Migration and invasion enhancer 1 (Mien1), Rattus norvegicus [D3ZSU7]

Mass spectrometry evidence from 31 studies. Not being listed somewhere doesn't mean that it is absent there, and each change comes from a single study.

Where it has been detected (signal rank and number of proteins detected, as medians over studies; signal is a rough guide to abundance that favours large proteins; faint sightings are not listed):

* kidney tubules	rank 1300 of 5900 (1 study)
* testis	rank 1200 of 4400 (2 studies, 990 to 1400)
* trigeminal ganglion	rank 1400 of 4800 (1 study)
* submandibular gland	rank 1500 of 4700 (1 study)
* kidney	rank 2000 of 7300 (3 studies, 2000 to 2100)
* NR8383 cells	rank 1900 of 6000 (1 study)
* brain	rank 1900 of 5400 (2 studies, 1600 to 2200)
* glomerulus	rank 2000 of 6200 (1 study)
* cerebral cortex	rank 1600 of 3900 (1 study)
* lung	rank 2300 of 7600 (2 studies, 1600 to 3100)
* oligodendrocyte precursor cells	rank 1700 of 3400 (1 study)
* liver	rank 2200 of 5300 (2 studies)
* hippocampus	rank 2400 of 5600 (5 studies, 2200 to 3000)
* INS-1 cells	rank 2400 of 5000 (1 study)
* cortical neurons	rank 2000 of 3300 (2 studies, 1100 to 2800)
* heart	rank 2500 of 4600 (3 studies, 1600 to 4500)
* thymus	rank 2300 of 3800 (1 study)
* spinal cord	rank 3100 of 6700 (2 studies, 2700 to 3400)
* medial amygdala	rank 2600 of 4500 (1 study)
* skeletal muscle	rank 2300 of 3400 (1 study)
* heart primordium	rank 4300 of 7200 (1 study)
* frontal cortex	rank 4600 of 6700 (1 study)
* primitive heart tube	rank 4900 of 7100 (1 study)
* INS-1E cells	rank 5800 of 10000 (1 study)

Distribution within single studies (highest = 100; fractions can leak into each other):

* testis 100, kidney 68, skeletal muscle 41, lung 31
* fractions of INS-1E cells: cytoplasm 100, whole 20, nucleus 4, membranes 4

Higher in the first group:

* angiotumoroid (tumor cells plus microvascular fragments) vs microvascular fragment spheroid, in angiotumoroids of primary rat breast tumor cells co-cultured with adipose-derived microvascular fragments in low-attachment culture vs spheroids of rat adipose-derived microvascular fragments grown in low-attachment culture: 1.8-fold (n=4)

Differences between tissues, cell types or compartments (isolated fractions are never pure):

* cytoplasm vs total lysate, in Rattus norvegicus INS-1E cells: 3.4-fold higher (n=3)
* tubules vs glomeruli, after ex vivo perifusion, in Rattus norvegicus: 2.6-fold higher (n=3)
* lung vs kidney, in Rattus norvegicus: 2.3-fold lower (n=4)
* leg muscle vs kidney, in Rattus norvegicus: 1.5-fold lower (n=4)
* testis vs kidney, in Rattus norvegicus: 1.5-fold higher (n=4)